SMT3 (24-methylenesterol C-methyltransferase 3), Arabidopsis thaliana

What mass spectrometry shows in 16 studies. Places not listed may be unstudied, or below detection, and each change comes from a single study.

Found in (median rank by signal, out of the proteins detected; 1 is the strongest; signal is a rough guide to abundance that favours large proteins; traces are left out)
* root; no. 1000 of 6200 (4 studies, 260 to 3400)
* seed; no. 3400 of 7800 (1 study)
* seedling; no. 2800 of 5000 (5 studies, 1500 to 3700)
* whole plant; no. 3400 of 6500 (3 studies, 2400 to 7000)

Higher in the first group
* Arabidopsis thaliana Col-0 plants; nitrogen starvation vs control with nitrogen: 3.6× (n=4)
* Arabidopsis thaliana plants; nitrogen starvation vs control with nitrogen, in atg5 knockout: 4.6× (n=4)
* Arabidopsis thaliana plants; nitrogen starvation vs control with nitrogen, in atg7 knockout: 2× (n=4)
* Arabidopsis thaliana plants; nitrogen starvation vs control with nitrogen, in atg8 nine-gene mutant: 2.4× (n=4)

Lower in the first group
* seeds of Arabidopsis thaliana accession Cvi-0 vs seeds of Arabidopsis thaliana accession Col-0; Cvi-0 vs Col-0, imbibed seeds, polysomal fraction: 3.1× (n=3)
* whole seedlings of Arabidopsis thaliana Col-0 grown 3 days in the dark; 24 h white light vs 0 h (etiolated): 2.1× (n=3)
* whole seedlings of Arabidopsis thaliana Col-0 grown 3 days in the dark; 72 h white light vs 0 h (etiolated): 1.8× (n=3)
* whole seedlings of Arabidopsis thaliana Col-0 grown 3 days in the dark; 96 h white light vs 0 h (etiolated): 1.9× (n=3)
* 12-day-old Arabidopsis thaliana seedlings; snap33-1 mutant vs wild type: 1.7× (n=3)
* Arabidopsis thaliana plants; carbon starvation vs control with carbon, in atg7 knockout: quantified only in atg7 control (n=4)
* Arabidopsis thaliana plants; carbon starvation vs control with carbon, in atg8 nine-gene mutant: quantified only in atg8 control (n=4)

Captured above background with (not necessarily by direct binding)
* streptavidin pull-downs from roots of Arabidopsis thaliana seedlings fed biotin; CASP1-TurboID vs cytosolic TurboID: 13× (n=3)
* streptavidin pull-downs from roots of Arabidopsis thaliana seedlings fed biotin; CASP1-TurboID vs plasma membrane TurboID (SYP122): 18× (n=3)

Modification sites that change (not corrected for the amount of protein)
* K46 ubiquitination (K-ε-GG) (Q94JS4): 10-day-old Arabidopsis thaliana seedlings; dexamethasone (10 µM, 6 h, VND7 induction) vs mock, in VND7-VP16-GR line: 1.8× higher (n=4)